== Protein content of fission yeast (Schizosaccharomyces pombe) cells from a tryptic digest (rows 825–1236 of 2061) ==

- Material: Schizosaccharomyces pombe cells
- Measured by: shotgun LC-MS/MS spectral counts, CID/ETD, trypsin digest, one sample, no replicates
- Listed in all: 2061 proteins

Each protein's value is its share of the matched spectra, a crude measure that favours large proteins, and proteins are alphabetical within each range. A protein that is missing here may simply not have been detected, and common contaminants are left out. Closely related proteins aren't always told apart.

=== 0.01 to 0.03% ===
aah1 (Alpha-amylase 1); aah3 (Alpha-amylase 3); acp1 (F-actin-capping protein subunit alpha); ada1 (AMP deaminase); adi1 (Acireductone dioxygenase); ags1 (Cell wall alpha-1,3-glucan synthase ags1); alm1 (Nucleoporin alm1); alp11 (Cell polarity protein alp11); alp31 (Tubulin-specific chaperone A); alt1 (Putative alanine aminotransferase); ams1 (Alpha-mannosidase); ape4 (Aspartyl aminopeptidase 1); aph1 (Bis(5'-nucleosyl)-tetraphosphatase [asymmetrical]); apl2 (AP-1 complex subunit beta-1); apt1 (Adenine phosphoribosyltransferase); arc1 (Actin-related protein 2/3 complex subunit 1); arp9 (SWI/SNF and RSC complexes subunit arp9); asl1 (Alkali-sensitive linkage protein 1); atp5 (ATP synthase subunit 5, mitochondrial).
bag101 (BAG family molecular chaperone regulator 1A); bet1 (Protein transport protein bet1); bet3 (Transport protein particle subunit bet3); bgs4 (1,3-beta-glucan synthase component bgs4); bio2 (Biotin synthase); blt1 (Mitosis inducer protein blt1); bot1 (Small ribosomal subunit protein mS45); bur6 (Transcription regulator complex subunit bur6); cao1 (Copper amine oxidase 1); cbf5 (H/ACA ribonucleoprotein complex subunit cbf5); cbr1 (NADH-cytochrome b5 reductase 1); ccr1 (NADPH--cytochrome P450 reductase); ccs1 (Superoxide dismutase 1 copper chaperone); cdc3 (Profilin); cdc31 (Cell division control protein 31); cdc5 (Pre-mRNA-splicing factor cdc5); cfr1 (Cell fusion protein cfr1); cip2 (RNA-binding post-transcriptional regulator cip2); cka1 (Casein kinase II subunit alpha).
cmc2 (COX assembly mitochondrial protein 2); coq3 (Ubiquinone biosynthesis O-methyltransferase, mitochondrial); coy1 (Protein CASP); csh3 (Protein csh3); cta4 (Endoplasmic reticulum transmembrane helix translocase); cut15 (Importin subunit alpha-1); cym1 (Presequence protease, mitochondrial); cys11 (Cysteine synthase 1); dcp2 (mRNA decapping complex subunit 2); dnt1 (Nucleolar protein dnt1); dre2 (Fe-S cluster assembly protein dre2); duc1 (DUF1769 family protein duc1); ecm14 (Inactive metallocarboxypeptidase ecm14); ecm33 (Cell wall protein ecm33); egt1 (Ergothioneine biosynthesis protein 1); ell1 (RNA polymerase II elongation factor ell1); erh1 (Enhancer of rudimentary homolog 1); erm1 (Putative endoplasmic reticulum metallopeptidase 1); etp1 (Heme A synthase-mitochondrial ferredoxin fusion protein).
fap7 (Adenylate kinase isoenzyme 6 homolog); fft3 (ATP-dependent helicase fft3); fib1 (rRNA 2'-O-methyltransferase fibrillarin); fma1 (Methionine aminopeptidase 1); fsf1 (Sideroflexin fsf1); fsv1 (Syntaxin-like protein fsv1); gcs1 (Glutamate--cysteine ligase); gcv3 (Putative glycine cleavage system H protein, mitochondrial); gdp1 (Guanosine-diphosphatase); get3 (ATPase get3); get4 (Golgi to ER traffic protein 4); ggt2 (Glutathione hydrolase proenzyme 2); ght5 (High-affinity glucose transporter ght5); gid8 (GID complex subunit 8); gma12 (Alpha-1,2-galactosyltransferase); gmh2 (Probable alpha-1,2-galactosyltransferase gmh2); gon7 (EKC/KEOPS complex subunit gon7); gos1 (Protein transport protein gos1); gpt1 (UDP-glucose:glycoprotein glucosyltransferase).
grn1 (GTPase grn1); grx2 (Glutaredoxin-2); gst3 (Glutathione S-transferase 3); hap5 (Transcriptional activator hap5); hba1 (Brefeldin A resistance protein); hdd1 (5'-deoxynucleotidase hdd1); hem1 (5-aminolevulinate synthase, mitochondrial); hem15 (Ferrochelatase, mitochondrial); hem2 (Delta-aminolevulinic acid dehydratase); his3 (Histidinol-phosphate aminotransferase); hnt1 (Adenosine 5'-monophosphoramidase hnt1); hom3 (Aspartokinase); hpc2 (Histone promoter control protein 2); hsf1 (Heat shock factor protein); hsp3101 (Glutathione-independent glyoxalase hsp3101); inh1 (Putative ATPase inhibitor, mitochondrial); inv1 (Invertase); isd11 (Protein isd11); isp6 (Sexual differentiation process putative subtilase-type proteinase isp6).
isp7 (Sexual differentiation process protein isp7); kap104 (Importin subunit beta-2); kap109 (Importin-alpha re-exporter); kap95 (Importin subunit beta-1); kes1 (Protein kes1); kgd4 (Alpha-ketoglutarate dehydrogenase subunit 4, mitochondrial); lap2 (Leucine aminopeptidase 2); lcb1 (Serine palmitoyltransferase 1); lcb2 (Serine palmitoyltransferase 2); lcf2 (Long-chain-fatty-acid--CoA ligase 2); lea1 (U2 small nuclear ribonucleoprotein A'); lem2 (Lap-Emerin-Man domain protein 2); les1 (Nuclear bridge Ish domain protein les1); lsm3 (LSM complex subunit lsm3); lsm7 (LSM complex subunit lsm7); lub1 (Ubiquitin homeostasis protein lub1); mal3 (Microtubule integrity protein mal3); mdj1 (DnaJ homolog 1, mitochondrial); med7 (Mediator of RNA polymerase II transcription subunit 7).
med8 (Mediator of RNA polymerase II transcription subunit 8); met11 (Methylenetetrahydrofolate reductase 2); mia40 (Mitochondrial intermembrane space import and assembly protein 40); mlo2 (Protein mlo2); mnn9 (Mannan polymerase complex subunit mnn9); mod5 (Cell polarity protein mod5); mot1 (TATA-binding protein-associated factor mot1); mri1 (Methylthioribose-1-phosphate isomerase); mrt4 (Ribosome assembly factor mrt4); mug134 (mRNA stability protein mug134); mug190 (Meiotically up-regulated gene 190 protein); myo2 (Myosin type-2 heavy chain 1); myo3 (Myosin type-2 heavy chain 2); nab2 (Nuclear polyadenylated RNA-binding protein nab2); nat1 (N-terminal acetyltransferase A complex subunit nat1); nbp35 (Cytosolic Fe-S cluster assembly factor nbp35); nhp2 (H/ACA ribonucleoprotein complex subunit nhp2); nmt1 (Glycylpeptide N-tetradecanoyltransferase); nnt1 (Protein N-terminal and lysine N-methyltransferase efm7).
nog1 (Probable nucleolar GTP-binding protein 1); nop16 (Nucleolar protein 16); not1 (General negative regulator of transcription subunit 1); not2 (General negative regulator of transcription subunit 2); npc2 (Phosphatidylglycerol/phosphatidylinositol transfer protein); ntf2 (Nuclear transport factor 2); nup146 (Nucleoporin nup146); nup40 (Nucleoporin nup40); omh1 (O-glycoside alpha-1,2-mannosyltransferase omh1); pal1 (Protein pal1); pam16 (Mitochondrial import inner membrane translocase subunit tim16); pap1 (AP-1-like transcription factor); pdc2 (Deadenylation-dependent mRNA-decapping factor pdc2); pdf1 (Palmitoyl-protein thioesterase-dolichyl pyrophosphate phosphatase fusion 1); pep12 (Syntaxin pep12); pex11 (Peroxisomal biogenesis factor 11); pgr1 (Glutathione reductase); phb1 (Prohibitin-1); pho4 (Thiamine-repressible acid phosphatase pho4).
pho88 (SRP-independent targeting protein 3 homolog); pmt3 (Ubiquitin-like protein pmt3/smt3); pnu1 (Nuclease 1, mitochondrial); pob3 (FACT complex subunit pob3); ppk29 (Serine/threonine-protein kinase ppk29); ppk38 (Protein kinase domain-containing protein ppk38); prp39 (Pre-mRNA-processing factor 39); psp3 (Subtilase-type proteinase psp3); psy1 (Syntaxin-like protein psy1); ptc1 (Protein phosphatase 2C homolog 1); pts1 (Probable proteasome subunit beta type-5); pub1 (E3 ubiquitin-protein ligase pub1); pup3 (Probable proteasome subunit beta type-3); qcr8 (Cytochrome b-c1 complex subunit 8); rae1 (Poly(A)+ RNA export protein); rba50 (RNA polymerase II-associated protein rba50); red1 (NURS complex subunit red1); ret2 (Coatomer subunit delta); ret3 (Probable coatomer subunit zeta).
rga7 (Probable Rho-GTPase-activating protein 7); rga8 (Rho-GTPase-activating protein 8); rho1 (GTP-binding protein rho1); rho3 (GTP-binding protein rho3); rhp6 (Ubiquitin-conjugating enzyme E2 2); rib4 (6,7-dimethyl-8-ribityllumazine synthase); rim1 (Single-stranded DNA-binding protein rim1, mitochondrial); rki1 (Ribose-5-phosphate isomerase); rlc1 (Myosin regulatory light chain 1); rlp7 (Large ribosomal subunit protein uL30A); rmt1 (Protein arginine N-methyltransferase 1); rnp24 (RNA-binding protein rnp24); rot1 (Protein rot1); rpa1 (DNA-directed RNA polymerase I subunit rpa1); rpb11 (DNA-directed RNA polymerase II subunit RPB11); rpb2 (DNA-directed RNA polymerase II subunit RPB2); rpb4 (DNA-directed RNA polymerase II subunit rpb4); rpc40 (DNA-directed RNA polymerases I and III subunit RPAC1); rpl3201 (Large ribosomal subunit protein eL32B).
rpl35b (Large ribosomal subunit protein eL33A); rpl3702/rpl3703 (Large ribosomal subunit protein eL37B); rpl3801 (Large ribosomal subunit protein eL38A); rpl39 (Large ribosomal subunit protein eL39); rpl401 (Large ribosomal subunit protein uL4B); rpl4302 (Large ribosomal subunit protein eL43B); rpn11 (26S proteasome regulatory subunit rpn11); rpn1302 (Proteasomal ubiquitin receptor ADRM1 homolog rpn1302); rpn9 (Probable 26S proteasome regulatory subunit rpn9); rps1001 (Small ribosomal subunit protein eS10A); rps1501 (Small ribosomal subunit protein uS19A); rrb1 (Ribosome assembly protein rrb1); rsd1 (RNA-binding protein rsd1); rsm24 (Small ribosomal subunit protein mS35); rss1 (Heterochromatin silencing protein rss1); sap61 (Pre-mRNA-splicing factor sap61); sco1 (Protein sco1); scw1 (Cell wall integrity protein scw1); sds3 (Transcriptional regulatory protein sds3).
seb1 (Rpb7-binding protein seb1); sec232 (Protein transport protein sec23-2); sec66 (Translocation protein sec66); sec9 (Protein transport protein sec9); sey1 (Protein sey1); sgm1 (Protein sgm1); slf1 (Skb1 localization factor 1); slm1 (Cytoskeletal signaling protein slm1); sly1 (Protein sly1); smd2 (Small nuclear ribonucleoprotein Sm D2); smi1 (Cell wall biosynthesis/cell cycle regulator smi1); snf21 (Chromatin structure-remodeling complex subunit snf21); snx3 (Sorting nexin-3); sou1 (Sorbose reductase sou1); SPAC1039.06 (D-serine dehydratase); SPAC10F6.08c (HMG box-containing protein C10F6.08c); SPAC10F6.17c (Protein phosphatase 2C homolog C10F6.17c); SPAC11D3.02c (UPF0039 protein C11D3.02c); SPAC11D3.04c (Uncharacterized protein C11D3.04c).
SPAC12B10.02c (Uncharacterized protein C12B10.02c); SPAC13F5.05 (Thioredoxin domain-containing protein C13F5.05, mitochondrial); SPAC1527.03 (Uncharacterized HTH La-type RNA-binding protein C1527.03); SPAC15A10.07 (Uncharacterized protein C15A10.07); SPAC15E1.04 (Probable thymidylate synthase); SPAC1687.21 (Probable phosphatase C1687.21); SPAC16A10.02 (Putative RNA polymerase II transcriptional coactivator); SPAC16C9.02c (S-methyl-5'-thioadenosine phosphorylase); SPAC16C9.04c (Putative general negative regulator of transcription C16C9.04c); SPAC17C9.06 (SAM50-like protein SPAC17C9.06); SPAC1B3.01c (Uracil phosphoribosyltransferase 1); SPAC1B3.20 (Uncharacterized protein C1B3.20); SPAC1D4.02c (Uncharacterized protein C1D4.02c); SPAC222.08c (Uncharacterized glutaminase C222.08c); SPAC227.05 (Probable prefoldin subunit 4); SPAC22A12.14c (BSD domain-containing protein C22A12.14c); SPAC22E12.18 (Uncharacterized protein C22E12.18); SPAC22G7.11c (UPF0654 protein C22G7.11c); SPAC23G3.12c (PDZ domain-containing protein C23G3.12c).
SPAC25B8.09 (Uncharacterized methyltransferase C25B8.09); SPAC27D7.09c (Uncharacterized but2-like protein C27D7.09c); SPAC27D7.11c (Uncharacterized but2-like protein C27D7.11c); SPAC27F1.06c (Probable peptidyl-prolyl cis-trans isomerase C27F1.06c); SPAC2C4.10c (Uncharacterized protein C2C4.10c); SPAC2E11.17 (Uncharacterized protein UNK4.17); SPAC2E1P3.01 (Zinc-type alcohol dehydrogenase-like protein C2E1P3.01); SPAC31G5.05c (Ribulose-phosphate 3-epimerase); SPAC3A11.13 (Probable prefoldin subunit 6); SPAC3A12.13c (Probable eukaryotic translation initiation factor 3 subunit J); SPAC3H8.07c (Probable prefoldin subunit 3); SPAC4C5.01 (Uncharacterized protein C4C5.01); SPAC4H3.01 (Uncharacterized J domain-containing protein C4H3.01); SPAC5H10.10 (Putative NADPH dehydrogenase C5H10.10); SPAC644.05c (Probable deoxyuridine 5'-triphosphate nucleotidohydrolase); SPAC6F12.06 (Rho GDP-dissociation inhibitor); SPAC869.02c (Flavohemoprotein); SPAC8E11.05c (Uncharacterized protein C8E11.05c); SPAC8F11.04 (Putative ribosome biogenesis protein C8F11.04).
SPAC9.02c (Uncharacterized N-acetyltransferase C9.02c); SPAC9G1.05 (Uncharacterized WD repeat-containing protein C9G1.05); SPAP27G11.02 (TPR repeat-containing protein P27G11.02); SPAP32A8.02 (Uncharacterized oxidoreductase P32A8.02); SPAPB2B4.07 (Uncharacterized protein PB2B4.07); SPAPJ696.02 (SH3 domain-containing protein PJ696.02); SPAPYUK71.03c (Uncharacterized protein PYUK71.03c); SPBC119.15 (GPN-loop GTPase 1); SPBC1198.05 (Guanylate kinase); SPBC12C2.04 (Uncharacterized protein C12C2.04); SPBC1347.09 (Uncharacterized methyltransferase C1347.09); SPBC13E7.07 (Uncharacterized protein C13E7.07); SPBC1604.12 (Uncharacterized protein C1604.12); SPBC16D10.01c (Probable assembly chaperone of rpl4); SPBC16E9.09c (Uncharacterized membrane protein C16E9.09c); SPBC16G5.07c (Uncharacterized protein C16G5.07c); SPBC1709.19c (NifU-like protein C1709.19c); SPBC17G9.06c (Putative lysine N-acyltransferase C17G9.06c); SPBC19C2.10 (Uncharacterized protein C19C2.10).
SPBC19F8.05 (Small ribosomal subunit protein mS26); SPBC216.03 (UPF0659 protein C216.03); SPBC21B10.02 (Uncharacterized protein C21B10.02); SPBC21C3.12c (Thioredoxin domain-containing protein C21C3.12c); SPBC21C3.15c (Putative aldehyde dehydrogenase-like protein C21C3); SPBC29A10.12 (Coiled-coil domain-containing protein 124 homolog); SPBC29A10.16c (Probable cytochrome b5 1); SPBC29A10.17 (Uncharacterized protein C29A10.17); SPBC29A3.09c (Uncharacterized ABC transporter ATP-binding protein C29A3.09c); SPBC29A3.16 (Ribosome biogenesis regulatory protein homolog); SPBC337.03 (UPF0400 protein C337.03); SPBC365.11 (GRIP and coiled-coil domain-containing protein C365.11); SPBC3B8.08 (Uncharacterized protein C3B8.8); SPBC3H7.07c (Probable phosphoserine phosphatase); SPBC4B4.04 (Eukaryotic translation initiation factor 2A); SPBC660.15 (Uncharacterized RNA-binding protein C660.15); SPBC725.03 (Uncharacterized protein C725.03); SPBC83.16c (Inclusion body clearance protein IML2); SPBC8E4.03 (Putative agmatinase 2).
SPBC902.04 (Uncharacterized RNA-binding protein C902.04); SPBC947.15c (Probable NADH-ubiquinone oxidoreductase C947.15c, mitochondrial); SPBP16F5.05c (Ankyrin repeat-containing protein P16F5.05c); SPBP35G2.02 (PITH domain-containing protein P35G2.02); SPBP35G2.12 (Uncharacterized Nudix hydrolase P35G2.12); SPBP35G2.14 (Pumilio domain-containing protein P35G2.14); SPBP4H10.12 (UPF0303 protein P4H10.12); SPBP8B7.05c (Carbonic anhydrase); SPCC1281.06c (Probable acyl-CoA desaturase); SPCC1322.09 (Maintenance of telomere capping protein 1); SPCC1393.09c (RWD domain-containing protein C1393.09c); SPCC1393.12 (Uncharacterized protein C1393.12); SPCC1393.13 (Damage-control phosphatase SPCC1393.13); SPCC1450.03 (Uncharacterized protein C1450.03); SPCC162.06c (Uncharacterized protein C162.06c); SPCC1620.08 (Succinate--CoA ligase [ADP-forming] subunit beta, mitochondrial); SPCC16A11.15c (Uncharacterized protein C16A11.15c); SPCC1739.07 (Exosome complex protein C1739.07); SPCC1840.05c (Probable phosphoribomutase).
SPCC1840.07c (Uncharacterized protein C1840.07c); SPCC338.06c (Heat shock protein homolog C338.06c); SPCC4B3.06c (NAD(P)H-dependent FMN reductase C4B3.06c); SPCC4G3.13c (CUE domain-containing protein 4, mitochondrial); SPCC550.15c (Cytoplasmic 60S subunit biogenesis factor SPCC550.15c); SPCC553.02 (Putative glutamine-dependent NAD(+) synthetase); SPCC736.07c (Uncharacterized protein C736.07c); SPCC736.13 (Uncharacterized oxidoreductase C736.13); SPCC737.06c (Putative glutamate--cysteine ligase regulatory subunit); SPCC74.02c (Cleavage and polyadenylation factor complex subunit C74.02c); SPCC757.05c (Peptidase M20 domain-containing protein C757.05c); SPCC777.06c (Putative hydrolase C777.06c); SPCC825.01 (Uncharacterized ABC transporter ATP-binding protein C825.01); SPCPB16A4.06c (Uncharacterized protein PB16A4.06c); SPCPB16A4.07 (Uncharacterized protein PB16A4.07); spj1 (DnaJ-related protein spj1); spt5 (Transcription elongation factor spt5); spt7 (SAGA complex subunit Spt7); srk1 (Serine/threonine-protein kinase srk1).
srp14 (Signal recognition particle subunit srp14); srp54 (Signal recognition particle subunit SRP54); ssb1 (Replication factor A protein 1); ssn6 (General transcriptional corepressor ssn6); stg1 (Transgelin); sts5 (Protein sts5); sua5 (Threonylcarbamoyl-AMP synthase); suc1 (Cyclin-dependent kinases regulatory subunit); swi6 (Chromatin-associated protein swi6); syp1 (Cytoskeletal protein syp1); tae1 (Alpha N-terminal protein methyltransferase 1); taf10 (SAGA complex/transcription factor TFIID complex subunit Taf10); taf12 (SAGA complex/transcription factor TFIID complex subunit Taf12); taf4 (Transcription initiation factor TFIID subunit 4); taf6 (SAGA complex/transcription factor TFIID complex subunit Taf6); taf9 (SAGA complex/transcription factor TFIID complex subunit Taf9); tea1 (Tip elongation aberrant protein 1); tea3 (Tip elongation aberrant protein 3); tfg2 (Transcription initiation factor IIF subunit beta).
tfg3 (Transcription initiation factor TFIID subunit 14); tho7 (THO complex subunit tho7); thr1 (Homoserine kinase); tif11 (Eukaryotic translation initiation factor 1A); tif225 (Translation initiation factor eIF2B subunit epsilon); tif451 (Eukaryotic translation initiation factor 4E-1); tim10 (Mitochondrial import inner membrane translocase subunit tim10); tim54 (Mitochondrial import inner membrane translocase subunit tim54); tim9 (Mitochondrial import inner membrane translocase subunit tim9); tip1 (Tip elongation protein 1); tlg1 (t-SNARE affecting a late Golgi compartment protein 1); toa1 (Transcription initiation factor IIA large subunit); tom40 (Probable mitochondrial import receptor subunit tom40); tom5 (Mitochondrial import receptor subunit tom5); trm10 (tRNA (guanine(9)-N1)-methyltransferase); trp3 (Probable anthranilate synthase component 1); trx2 (Thioredoxin-2, mitochondrial); tsf1 (Elongation factor Ts, mitochondrial); tub1 (Tubulin alpha-2 chain).
tuf1 (Elongation factor Tu, mitochondrial); tup12 (Transcriptional repressor tup12); ubc1 (Ubiquitin-conjugating enzyme E2 1); ubc14 (Ubiquitin-conjugating enzyme E2 14); ubc4 (Ubiquitin-conjugating enzyme E2 4); ubc7 (Ubiquitin-conjugating enzyme E2-18 kDa); ubc8 (Ubiquitin-conjugating enzyme E2 8); ubp14 (Ubiquitin carboxyl-terminal hydrolase 14); ubx4 (UBX domain-containing protein 4); uch1 (Probable ubiquitin carboxyl-terminal hydrolase 1); ucp10 (UBX domain-containing protein 10); ufd1 (Ubiquitin fusion degradation protein 1); uge1 (UDP-glucose 4-epimerase uge1); ura2 (Probable dihydroorotase); ura5 (Orotate phosphoribosyltransferase); vac8 (Vacuolar protein 8); vma13 (V-type proton ATPase subunit H); vma5 (V-type proton ATPase subunit C); vma6 (V-type proton ATPase subunit d).
vma8 (V-type proton ATPase subunit D); vph1 (V-type proton ATPase subunit a); vps10 (Vacuolar protein sorting/targeting protein 10); vps4 (Suppressor protein of bem1/bed5 double mutants); vps5 (Vacuolar protein sorting-associated protein vps5); yaf9 (Protein AF-9 homolog); ykt6 (Synaptobrevin homolog ykt6); yos9 (Protein OS-9 homolog); ypt2 (GTP-binding protein ypt2); ypt3 (GTP-binding protein ypt3); ypt7 (Ypt/Rab-type GTPase ypt7); yta12 (Mitochondrial inner membrane m-AAA protease component yta12); zta1 (Probable quinone oxidoreductase).